Title: SNRNP40 – Small nuclear ribonucleoprotein U5 subunit 40 in Chlorocebus sabaeus

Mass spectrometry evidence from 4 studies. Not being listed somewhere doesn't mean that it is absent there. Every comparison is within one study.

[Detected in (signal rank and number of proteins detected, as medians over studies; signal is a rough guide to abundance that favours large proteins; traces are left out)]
COS-7 cells — rank 2000 of 7900 (1 study)
Vero E6 cells — rank 2100 of 5100 (2 studies)
Vero E6 cells (Chlorocebus sabaeus with Severe acute respiratory syndrome coronavirus 2) — rank 2100 of 4400 (3 studies, 1100 to 2300)